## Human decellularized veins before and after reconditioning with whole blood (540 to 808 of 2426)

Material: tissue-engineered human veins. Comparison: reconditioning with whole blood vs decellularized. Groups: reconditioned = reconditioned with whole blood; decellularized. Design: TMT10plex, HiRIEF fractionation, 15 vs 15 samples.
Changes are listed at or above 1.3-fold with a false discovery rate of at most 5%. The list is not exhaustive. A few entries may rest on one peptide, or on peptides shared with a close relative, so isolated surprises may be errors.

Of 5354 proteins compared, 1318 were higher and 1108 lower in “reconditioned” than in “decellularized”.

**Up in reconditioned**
  ATP synthase peripheral stalk subunit OSCP, mitochondrial (ATP5PO) [P48047]: 4.3×
  SH3 domain-binding glutamic acid-rich-like protein 3 (SH3BGRL3) [Q9H299]: 4.3×
  Inter-alpha-trypsin inhibitor heavy chain H3 (ITIH3) [Q06033]: 4.3×
  Immunoglobulin heavy variable 3-64D (IGHV3-64D) [A0A0J9YX35]: 4.3×
  Endoplasmic reticulum membrane adapter protein XK (XK) [P51811]: 4.3×
  Alpha-2-HS-glycoprotein (AHSG) [P02765]: 4.3×
  Adiponectin (ADIPOQ) [Q15848]: 4.2×
  Dematin (DMTN) [Q08495]: 4.2×
  26S proteasome non-ATPase regulatory subunit 9 (PSMD9) [O00233]: 4.2×
  Protein S100-A11 (S100A11) [P31949]: 4.2×
  Inter-alpha-trypsin inhibitor heavy chain H2 (ITIH2) [P19823]: 4.2×
  Inter-alpha-trypsin inhibitor heavy chain H1 (ITIH1) [P19827]: 4.2×
  P2X purinoceptor 1 (P2RX1) [P51575]: 4.2×
  Non-secretory ribonuclease (RNASE2) [P10153]: 4.2×
  Cytochrome P450 4F3 (CYP4F3) [Q08477]: 4.2×
  Beta-adducin (ADD2) [P35612]: 4.2×
  Flotillin-1 (FLOT1) [O75955]: 4.2×
  Angiotensinogen (AGT) [P01019]: 4.2×
  Malate dehydrogenase, mitochondrial (MDH2) [P40926]: 4.2×
  Cadherin-5 (CDH5) [P33151]: 4.2×
  Matrix metalloproteinase-9 (MMP9) [P14780]: 4.2×
  Diacylglycerol kinase alpha (DGKA) [P23743]: 4.2×
  Copper chaperone for superoxide dismutase (CCS) [O14618]: 4.2×
  Porphobilinogen deaminase (HMBS) [P08397]: 4.1×
  Plasminogen (PLG) [P00747]: 4.1×
  Heme-binding protein 1 (HEBP1) [Q9NRV9]: 4.1×
  Leukocyte elastase inhibitor (SERPINB1) [P30740]: 4.1×
  Thrombospondin-1 (THBS1) [P07996]: 4.1×
  Immunoglobulin kappa variable 3-11 (IGKV3-11) [P04433]: 4.1×
  Complement component 1 Q subcomponent-binding protein, mitochondrial (C1QBP) [Q07021]: 4.1×
  EH domain-containing protein 3 (EHD3) [Q9NZN3]: 4.1×
  Dickkopf-related protein 3 (DKK3) [Q9UBP4]: 4.1×
  Immunoglobulin heavy variable 2-5 (IGHV2-5) [P01817]: 4.1×
  Putative protein-lysine deacylase ABHD14B (ABHD14B) [Q96IU4]: 4.1×
  Lymphocyte-specific protein 1 (LSP1) [P33241]: 4.1×
  Galectin-3-binding protein (LGALS3BP) [Q08380]: 4.1×
  Carboxypeptidase B2 (CPB2) [Q96IY4]: 4.1×
  Apolipoprotein(a) (LPA) [P08519]: 4×
  Glutathione S-transferase P (GSTP1) [P09211]: 4×
  Mannose-1-phosphate guanylyltransferase regulatory subunit alpha (GMPPA) [Q96IJ6]: 4×
  Immunoglobulin heavy variable 1-2 (IGHV1-2) [P23083]: 4×
  Superoxide dismutase [Mn], mitochondrial (SOD2) [P04179]: 4×
  Adenylate kinase isoenzyme 1 (AK1) [P00568]: 4×
  Carbonyl reductase [NADPH] 1 (CBR1) [P16152]: 4×
  Signal transducer and activator of transcription 5A (STAT5A) [P42229]: 4×
  Heat shock protein HSP 90-alpha (HSP90AA1) [P07900]: 4×
  Kallistatin (SERPINA4) [P29622]: 4×
  Retinol-binding protein 4 (RBP4) [P02753]: 4×
  Immunoglobulin lambda variable 2-8 (IGLV2-8) [P01709]: 4×
  Platelet glycoprotein VI (GP6) [Q9HCN6]: 4×
  Ankyrin-1 (ANK1) [P16157]: 4×
  Immunoglobulin lambda variable 1-44 (IGLV1-44) [P01699]: 4×
  Spectrin alpha chain, erythrocytic 1 (SPTA1) [P02549]: 4×
  Ras-related protein Rab-32 (RAB32) [Q13637]: 4×
  Polyunsaturated fatty acid lipoxygenase ALOX15 (ALOX15) [P16050]: 3.9×
  Alpha-2-antiplasmin (SERPINF2) [P08697]: 3.9×
  Ras-related protein Rab-27B (RAB27B) [O00194]: 3.9×
  Glutamate--cysteine ligase regulatory subunit (GCLM) [P48507]: 3.9×
  Calponin-2 (CNN2) [Q99439]: 3.9×
  Glutamate--cysteine ligase catalytic subunit (GCLC) [P48506]: 3.9×
  Selenoprotein P (SELENOP) [P49908]: 3.9×
  Nicotinamide phosphoribosyltransferase (NAMPT) [P43490]: 3.9×
  Sulfhydryl oxidase 1 (QSOX1) [O00391]: 3.9×
  von Willebrand factor (VWF) [P04275]: 3.9×
  Complement C1r subcomponent-like protein (C1RL) [Q9NZP8]: 3.9×
  Rho GDP-dissociation inhibitor 2 (ARHGDIB) [P52566]: 3.9×
  L-lactate dehydrogenase A chain (LDHA) [P00338]: 3.9×
  Protein Z-dependent protease inhibitor (SERPINA10) [Q9UK55]: 3.9×
  Pyruvate kinase PKLR (PKLR) [P30613]: 3.9×
  Methylcrotonoyl-CoA carboxylase subunit alpha, mitochondrial (MCCC1) [Q96RQ3]: 3.8×
  Coagulation factor XI (F11) [P03951]: 3.8×
  Complement C5 (C5) [P01031]: 3.8×
  Beta-2-glycoprotein 1 (APOH) [P02749]: 3.8×
  Plasminogen activator inhibitor 2 (SERPINB2) [P05120]: 3.8×
  3-mercaptopyruvate sulfurtransferase (MPST) [P25325]: 3.8×
  Complement C1r subcomponent (C1R) [P00736]: 3.8×
  V-type immunoglobulin domain-containing suppressor of T-cell activation (VSIR) [Q9H7M9]: 3.8×
  Leucine-rich alpha-2-glycoprotein (LRG1) [P02750]: 3.8×
  Integrin beta-1 (ITGB1) [P05556]: 3.8×
  Proteasome activator complex subunit 2 (PSME2) [Q9UL46]: 3.8×
  Plasma serine protease inhibitor (SERPINA5) [P05154]: 3.7×
  Regulator of G-protein signaling 6 (RGS6) [P49758]: 3.7×
  Non-histone chromosomal protein HMG-17 (HMGN2) [P05204]: 3.7×
  Proteoglycan 4 (PRG4) [Q92954]: 3.7×
  Vitamin K-dependent protein S (PROS1) [P07225]: 3.7×
  Angiopoietin-related protein 1 (ANGPTL1) [O95841]: 3.7×
  Immunoglobulin lambda variable 2-11 (IGLV2-11) [P01706]: 3.7×
  Calreticulin (CALR) [P27797]: 3.7×
  Carboxypeptidase N catalytic chain (CPN1) [P15169]: 3.7×
  Thromboxane-A synthase (TBXAS1) [P24557]: 3.7×
  Synaptotagmin-like protein 4 (SYTL4) [Q96C24]: 3.7×
  Inter-alpha-trypsin inhibitor heavy chain H4 (ITIH4) [Q14624]: 3.7×
  Protein DDI1 homolog 2 (DDI2) [Q5TDH0]: 3.7×
  Secreted phosphoprotein 24 (SPP2) [Q13103]: 3.7×
  Delta-aminolevulinic acid dehydratase (ALAD) [P13716]: 3.6×
  Thioredoxin domain-containing protein 17 (TXNDC17) [Q9BRA2]: 3.6×
  Coagulation factor VIII (F8) [P00451]: 3.6×
  Complement component C8 alpha chain (C8A) [P07357]: 3.6×
  Platelet basic protein (PPBP) [P02775]: 3.6×
  Flavin reductase (NADPH) (BLVRB) [P30043]: 3.6×
  Coagulation factor X (F10) [P00742]: 3.6×
  Immunoglobulin lambda variable 1-36 (IGLV1-36) [A0A0B4J1U3]: 3.6×
  Ceruloplasmin (CP) [P00450]: 3.6×
  SPARC-like protein 1 (SPARCL1) [Q14515]: 3.6×
  Olfactomedin-4 (OLFM4) [Q6UX06]: 3.6×
  Complement C1q subcomponent subunit B (C1QB) [P02746]: 3.6×
  Galectin-10 (CLC) [Q05315]: 3.6×
  Spectrin beta chain, erythrocytic (SPTB) [P11277]: 3.6×
  Fibrinogen-like protein 1 (FGL1) [Q08830]: 3.6×
  Lipoprotein lipase (LPL) [P06858]: 3.6×
  Vitamin D-binding protein (GC) [P02774]: 3.6×
  Glyceraldehyde-3-phosphate dehydrogenase (GAPDH) [P04406]: 3.6×
  55 kDa erythrocyte membrane protein (MPP1) [Q00013]: 3.6×
  Basigin (BSG) [P35613]: 3.6×
  Urea transporter 1 (SLC14A1) [Q13336]: 3.6×
  Dihydrolipoyl dehydrogenase, mitochondrial (DLD) [P09622]: 3.5×
  Immunoglobulin heavy variable 4-4 (IGHV4-4) [A0A075B6R2]: 3.5×
  Carboxymethylenebutenolidase homolog (CMBL) [Q96DG6]: 3.5×
  Methanethiol oxidase (SELENBP1) [Q13228]: 3.5×
  Large ribosomal subunit protein eL36 (RPL36) [Q9Y3U8]: 3.5×
  Bifunctional purine biosynthesis protein ATIC (ATIC) [P31939]: 3.5×
  Zinc finger protein-like 1 (ZFPL1) [O95159]: 3.5×
  Mitogen-activated protein kinase kinase kinase kinase 1 (MAP4K1) [Q92918]: 3.5×
  Protein-arginine deiminase type-4 (PADI4) [Q9UM07]: 3.5×
  Large ribosomal subunit protein mL44 (MRPL44) [Q9H9J2]: 3.5×
  S-methyl-5'-thioadenosine phosphorylase (MTAP) [Q13126]: 3.5×
  Adenylosuccinate lyase (ADSL) [P30566]: 3.5×
  Immunoglobulin kappa variable 2D-28 (IGKV2D-28) [P01615]: 3.5×
  Eosinophil cationic protein (RNASE3) [P12724]: 3.5×
  Immunoglobulin lambda variable 1-51 (IGLV1-51) [P01701]: 3.5×
  Proteasome subunit beta type-7 (PSMB7) [Q99436]: 3.5×
  Biliverdin reductase A (BLVRA) [P53004]: 3.5×
  Solute carrier family 2, facilitated glucose transporter member 1 (SLC2A1) [P11166]: 3.5×
  Histidine-rich glycoprotein (HRG) [P04196]: 3.5×

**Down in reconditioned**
  Armadillo repeat-containing protein 10 (ARMC10) [Q8N2F6]: 1.7×
  Mediator of RNA polymerase II transcription subunit 16 (MED16) [Q9Y2X0]: 1.7×
  Small ribosomal subunit protein uS4 (RPS9) [P46781]: 1.7×
  Mitochondrial import inner membrane translocase subunit TIM44 (TIMM44) [O43615]: 1.7×
  Enhancer of filamentation 1 (NEDD9) [Q14511]: 1.7×
  Lysophosphatidylcholine acyltransferase 1 (LPCAT1) [Q8NF37]: 1.7×
  Electron transfer flavoprotein subunit alpha, mitochondrial (ETFA) [P13804]: 1.7×
  RNA-binding protein 10 (RBM10) [P98175]: 1.7×
  Alpha-catulin (CTNNAL1) [Q9UBT7]: 1.7×
  Perilipin-4 (PLIN4) [Q96Q06]: 1.6×
  EF-hand domain-containing protein D1 (EFHD1) [Q9BUP0]: 1.6×
  Centromere protein C (CENPC) [Q03188]: 1.6×
  Protein orai-2 (ORAI2) [Q96SN7]: 1.6×
  Phosphatidylinositol 4-phosphate 3-kinase C2 domain-containing subunit beta (PIK3C2B) [O00750]: 1.6×
  Fibrillin-1 (FBN1) [P35555]: 1.6×
  Sterol 26-hydroxylase, mitochondrial (CYP27A1) [Q02318]: 1.6×
  Nostrin (NOSTRIN) [Q8IVI9]: 1.6×
  Ral GTPase-activating protein subunit alpha-2 (RALGAPA2) [Q2PPJ7]: 1.6×
  Major facilitator superfamily domain-containing protein 10 (MFSD10) [Q14728]: 1.6×
  DNA damage-binding protein 2 (DDB2) [Q92466]: 1.6×
  Antigen peptide transporter 1 (TAP1) [Q03518]: 1.6×
  Mitochondrial import receptor subunit TOM34 (TOMM34) [Q15785]: 1.6×
  N-acetylated-alpha-linked acidic dipeptidase 2 (NAALAD2) [Q9Y3Q0]: 1.6×
  Mitochondrial 2-oxoglutarate/malate carrier protein (SLC25A11) [Q02978]: 1.6×
  U2 small nuclear ribonucleoprotein A' (SNRPA1) [P09661]: 1.6×
  Protein YIPF5 (YIPF5) [Q969M3]: 1.6×
  Signal peptide peptidase (HM13) [Q8TCT9]: 1.6×
  Large ribosomal subunit protein uL11 (RPL12) [P30050]: 1.6×
  COMM domain-containing protein 9 (COMMD9) [Q9P000]: 1.6×
  General transcription and DNA repair factor IIH helicase/translocase subunit XPB (ERCC3) [P19447]: 1.6×
  Large ribosomal subunit protein mL48 (MRPL48) [Q96GC5]: 1.6×
  Arf-GAP with dual PH domain-containing protein 1 (ADAP1) [O75689]: 1.6×
  Alpha-adducin (ADD1) [P35611]: 1.6×
  Calcium-dependent secretion activator 2 (CADPS2) [Q86UW7]: 1.6×
  LIX1-like protein (LIX1L) [Q8IVB5]: 1.6×
  Integrin alpha-6 (ITGA6) [P23229]: 1.6×
  Small ribosomal subunit protein uS9 (RPS16) [P62249]: 1.6×
  Guanine nucleotide exchange factor VAV2 (VAV2) [P52735]: 1.6×
  Alpha-tocopherol transfer protein-like (TTPAL) [Q9BTX7]: 1.6×
  Growth arrest-specific protein 6 (GAS6) [Q14393]: 1.6×
  Sodium-dependent phosphate transport protein 2C (SLC34A3) [Q8N130]: 1.6×
  Dolichyl-diphosphooligosaccharide--protein glycosyltransferase 48 kDa subunit (DDOST) [P39656]: 1.6×
  Solute carrier family 41 member 3 (SLC41A3) [Q96GZ6]: 1.6×
  Selenoprotein F (SELENOF) [O60613]: 1.6×
  Rho guanine nucleotide exchange factor 40 (ARHGEF40) [Q8TER5]: 1.6×
  Disks large-associated protein 4 (DLGAP4) [Q9Y2H0]: 1.6×
  GPI inositol-deacylase (PGAP1) [Q75T13]: 1.6×
  Integrin alpha-5 (ITGA5) [P08648]: 1.6×
  Cytochrome P450 4V2 (CYP4V2) [Q6ZWL3]: 1.6×
  Glycogenin-1 (GYG1) [P46976]: 1.6×
  Coatomer subunit epsilon (COPE) [O14579]: 1.6×
  ADP-ribosylation factor-like protein 2-binding protein (ARL2BP) [Q9Y2Y0]: 1.6×
  Sorting nexin-13 (SNX13) [Q9Y5W8]: 1.6×
  Ras-related protein Rab-23 (RAB23) [Q9ULC3]: 1.6×
  Arpin (ARPIN) [Q7Z6K5]: 1.6×
  Histone deacetylase 3 (HDAC3) [O15379]: 1.6×
  Epsin-1 (EPN1) [Q9Y6I3]: 1.6×
  SUN domain-containing protein 1 (SUN1) [O94901]: 1.6×
  Translation initiation factor eIF2B subunit epsilon (EIF2B5) [Q13144]: 1.6×
  DENN domain-containing protein 2A (DENND2A) [Q9ULE3]: 1.6×
  Angiopoietin-related protein 5 (ANGPTL5) [Q86XS5]: 1.6×
  EGF domain-specific O-linked N-acetylglucosamine transferase (EOGT) [Q5NDL2]: 1.6×
  Actin-related protein 6 (ACTR6) [Q9GZN1]: 1.6×
  Histone acetyltransferase KAT5 (KAT5) [Q92993]: 1.6×
  ADP-ribosylation factor 6 (ARF6) [P62330]: 1.6×
  Large ribosomal subunit protein eL24 (RPL24) [P83731]: 1.6×
  UPF0489 protein C5orf22 (C5orf22) [Q49AR2]: 1.6×
  m-AAA protease-interacting protein 1, mitochondrial (MAIP1) [Q8WWC4]: 1.6×
  BBSome complex member BBS4 (BBS4) [Q96RK4]: 1.6×
  Zinc finger protein 740 (ZNF740) [Q8NDX6]: 1.6×
  Casein kinase I isoform delta (CSNK1D) [P48730]: 1.6×
  Protein GPR107 (GPR107) [Q5VW38]: 1.6×
  Microfibrillar-associated protein 2 (MFAP2) [P55001]: 1.6×
  Sulfhydryl oxidase 2 (QSOX2) [Q6ZRP7]: 1.6×
  Translation initiation factor eIF2B subunit gamma (EIF2B3) [Q9NR50]: 1.6×
  Glycogen synthase kinase-3 alpha (GSK3A) [P49840]: 1.6×
  NADH dehydrogenase [ubiquinone] iron-sulfur protein 7, mitochondrial (NDUFS7) [O75251]: 1.6×
  WASH complex subunit 3 (WASHC3) [Q9Y3C0]: 1.6×
  Retinoblastoma-like protein 2 (RBL2) [Q08999]: 1.6×
  Drebrin (DBN1) [Q16643]: 1.6×
  A disintegrin and metalloproteinase with thrombospondin motifs 15 (ADAMTS15) [Q8TE58]: 1.6×
  Peroxidasin homolog (PXDN) [Q92626]: 1.6×
  Polyadenylate-binding protein-interacting protein 1 (PAIP1) [Q9H074]: 1.6×
  CMP-N-acetylneuraminate-beta-galactosamide-alpha-2,3-sialyltransferase 4 (ST3GAL4) [Q11206]: 1.6×
  ER membrane protein complex subunit 4 (EMC4) [Q5J8M3]: 1.6×
  Transforming protein RhoA (RHOA) [P61586]: 1.6×
  Antigen peptide transporter 2 (TAP2) [Q03519]: 1.6×
  Exportin-6 (XPO6) [Q96QU8]: 1.6×
  Trafficking protein particle complex subunit 3 (TRAPPC3) [O43617]: 1.6×
  Mitochondrial pyruvate carrier 1 (MPC1) [Q9Y5U8]: 1.6×
  Breast cancer anti-estrogen resistance protein 1 (BCAR1) [P56945]: 1.6×
  Methyl-CpG-binding protein 2 (MECP2) [P51608]: 1.6×
  tRNA pseudouridine synthase Pus10 (PUS10) [Q3MIT2]: 1.6×
  Palmitoyltransferase ZDHHC17 (ZDHHC17) [Q8IUH5]: 1.6×
  Phosphofurin acidic cluster sorting protein 2 (PACS2) [Q86VP3]: 1.6×
  Leucine--tRNA ligase, mitochondrial (LARS2) [Q15031]: 1.6×
  Rho-related GTP-binding protein RhoJ (RHOJ) [Q9H4E5]: 1.6×
  Matrix-remodeling-associated protein 7 (MXRA7) [P84157]: 1.6×
  Dimethyladenosine transferase 1, mitochondrial (TFB1M) [Q8WVM0]: 1.6×
  Collagen alpha-1(III) chain (COL3A1) [P02461]: 1.6×
  Plexin-D1 (PLXND1) [Q9Y4D7]: 1.6×
  Mediator of RNA polymerase II transcription subunit 14 (MED14) [O60244]: 1.6×
  NF-kappa-B inhibitor-interacting Ras-like protein 2 (NKIRAS2) [Q9NYR9]: 1.6×
  Helicase SRCAP (SRCAP) [Q6ZRS2]: 1.6×
  Coatomer subunit delta (ARCN1) [P48444]: 1.6×
  Pyrroline-5-carboxylate reductase 1, mitochondrial (PYCR1) [P32322]: 1.6×
  Solute carrier family 35 member E1 (SLC35E1) [Q96K37]: 1.6×
  BRISC complex subunit Abraxas 2 (ABRAXAS2) [Q15018]: 1.6×
  Keratin, type II cytoskeletal 7 (KRT7) [P08729]: 1.6×
  Myosin light chain kinase, smooth muscle (MYLK) [Q15746]: 1.6×
  Zinc finger and BTB domain-containing protein 20 (ZBTB20) [Q9HC78]: 1.6×
  Patatin-like phospholipase domain-containing protein 7 (PNPLA7) [Q6ZV29]: 1.6×
  DNA excision repair protein ERCC-1 (ERCC1) [P07992]: 1.6×
  Ras-related protein Rab-5B (RAB5B) [P61020]: 1.6×
  Probable JmjC domain-containing histone demethylation protein 2C (JMJD1C) [Q15652]: 1.6×
  Reticulon-3 (RTN3) [O95197]: 1.6×
  Small ribosomal subunit protein eS25 (RPS25) [P62851]: 1.6×
  Epidermal retinol dehydrogenase 2 (SDR16C5) [Q8N3Y7]: 1.6×
  Mediator of RNA polymerase II transcription subunit 18 (MED18) [Q9BUE0]: 1.6×
  Mitochondrial carrier homolog 1 (MTCH1) [Q9NZJ7]: 1.6×
  Peroxisomal membrane protein PMP34 (SLC25A17) [O43808]: 1.6×
  Mitochondrial glutamate carrier 1 (SLC25A22) [Q9H936]: 1.6×
  Zinc finger RNA-binding protein (ZFR) [Q96KR1]: 1.6×
  Small ribosomal subunit protein mS22 (MRPS22) [P82650]: 1.6×
  Small integral membrane protein 7 (SMIM7) [Q9BQ49]: 1.6×
  Thrombospondin type-1 domain-containing protein 4 (THSD4) [Q6ZMP0]: 1.6×
  Zinc finger FYVE domain-containing protein 1 (ZFYVE1) [Q9HBF4]: 1.6×
  Winged helix repair factor 1 (WHR1) [P49842]: 1.6×
  Leucine-rich repeat and transmembrane domain-containing protein 2 (LRTM2) [Q8N967]: 1.6×
  GH3 domain-containing protein (GHDC) [Q8N2G8]: 1.6×
  TBC1 domain family member 22B (TBC1D22B) [Q9NU19]: 1.6×
  OTU domain-containing protein 7B (OTUD7B) [Q6GQQ9]: 1.6×
  Small ribosomal subunit protein uS13 (RPS18) [P62269]: 1.6×
  BRISC and BRCA1-A complex member 2 (BABAM2) [Q9NXR7]: 1.6×
  KxDL motif-containing protein 1 (KXD1) [Q9BQD3]: 1.6×